## Ubiquitination changes in human TMD8 lymphoma cells after 5 minutes of CSK inhibition

CSK keeps Src-family kinases such as LYN and HCK inactive by phosphorylating their C-terminal inhibitory tyrosine, so blocking it releases these kinases, which drive B-cell receptor signalling. TMD8, a diffuse large B-cell lymphoma line of the activated B-cell type, was treated with 500 nM of a CSK inhibitor or DMSO for 5 minutes. Ubiquitinated lysine sites were enriched through the diglycine remnant and quantified by SILAC.

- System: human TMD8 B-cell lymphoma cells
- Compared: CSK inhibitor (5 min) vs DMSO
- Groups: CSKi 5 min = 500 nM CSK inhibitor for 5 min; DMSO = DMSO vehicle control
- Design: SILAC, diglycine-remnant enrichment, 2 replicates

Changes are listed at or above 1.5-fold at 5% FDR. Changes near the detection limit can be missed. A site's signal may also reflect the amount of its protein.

Of 2171 ubiquitination (GlyGly on lysine) sites compared, 51 were higher and 2 lower in “CSKi 5 min” than in “DMSO”.

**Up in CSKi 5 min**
Gene	Residue	Protein id	Fold
LYN	K40	P07948	39x
LYN	K20	P07948	29x
LYN	K338	P07948	27x
LYN	K162	P07948	23x
LYN	K278	P07948	16x
LYN	K213	P07948	12x
TOLLIP	K146	Q9H0E2	8.4x
RAB35	K178	Q15286	8.2x
LYN	K9	P07948	7.5x
CSK	K393	P41240	6.5x
LYN	K181	P07948	5.9x
CBL	K471	P22681	5.7x
HCK	K60	P08631	4.9x
HCK	K28	P08631	4.9x
MAP4K1	K61	Q92918	4.9x
RPL11	K159	P62913	3.9x
LYN	K324	P07948	3.8x
HCK	K147	P08631	3.5x
SIT1	K147	Q9Y3P8	3.5x
SLC43A2	K558	Q8N370	3.4x
EPS15L1	K701	Q9UBC2	3.4x
CD79B	K219	P40259	3.2x
RAB35	K189	Q15286	3.1x
CD79A	K225	P11912	3x
HCK	K396	P08631	2.9x
PICALM	K112	Q13492	2.8x
VAMP3	K35	Q15836	2.7x
CDC42	K163	P60953	2.5x
SYK	K124	P43405	2.5x
SERPINB9	K313	P50453	2.5x
EPN1	K128	Q9Y6I3	2.4x
MAP4K1	K296	Q92918	2.3x
ANKRD13A	K27	Q8IZ07	2.3x
CD320	K278	Q9NPF0	2.2x
ANXA6	K418	P08133	2.1x
UBR2	K1187	Q8IWV8	2.1x
PABPC1	K284	P11940	2x
ZFAND2B	K214	Q8WV99	2x
SLC19A1	K479	P41440	2x
LAT2	K79	Q9GZY6	2x
AP2M1	K224	Q96CW1	1.9x
VAMP8	K24	Q9BV40	1.9x
GNAI2	K296	P04899	1.9x
EPN1	K86	Q9Y6I3	1.9x
SCAMP1	K334	O15126	1.8x
DHX9	K191	Q08211	1.8x
ASMTL	K149	O95671	1.8x
KRAS	K128	P01116	1.8x
LYN	K477	P07948	1.7x
SYK	K334	P43405	1.7x
SLC29A1	K249	Q99808	1.7x

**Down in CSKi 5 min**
Gene name	Site	Protein id	Fold
PSMA5	K192	P28066	3.6x
ZNF460	K203	Q14592	2.5x

Nearly all the changes are increases, and many lysines on LYN and HCK rise several-fold. CBL, CSK itself, SYK and the receptor chains CD79A and CD79B also gain ubiquitination, together with endocytic proteins such as PICALM, EPS15L1 and AP2M1. This fits activated kinases and receptor complexes being tagged for internalisation and turnover.